Purine metabolites in human AsPC-1 pancreatic cancer cells treated with gemcitabine plus IBMX

AsPC-1 pancreatic cancer cells received 50 µM gemcitabine together with 200 µM IBMX for 72 hours and were compared with DMSO-treated cells. IBMX (3-isobutyl-1-methylxanthine) is a broad phosphodiesterase inhibitor that slows the breakdown of cAMP and cGMP. A targeted LC-MS/MS assay quantified a small set of purine metabolites.

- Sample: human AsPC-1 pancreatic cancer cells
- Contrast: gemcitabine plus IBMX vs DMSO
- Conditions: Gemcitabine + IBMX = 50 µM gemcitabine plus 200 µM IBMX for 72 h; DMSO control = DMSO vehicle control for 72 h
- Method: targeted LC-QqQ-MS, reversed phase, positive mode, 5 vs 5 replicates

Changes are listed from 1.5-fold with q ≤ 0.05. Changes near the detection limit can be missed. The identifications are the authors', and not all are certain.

Of 8 compounds tested, 2 were higher and 1 lower in “Gemcitabine + IBMX” than in “DMSO control”.

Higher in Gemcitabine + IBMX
IMP: 2.2x, 5/5 agree, q=0.002; AMP: 1.6x, 5/5 agree, q=0.02.

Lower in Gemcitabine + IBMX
2'-Deoxyadenosine: 6.1x, 5/5 agree, q=4e-05.

With the combination, IMP and AMP are higher and 2'-deoxyadenosine is lower. The drop in the deoxynucleoside fits gemcitabine's block on ribonucleotide reductase.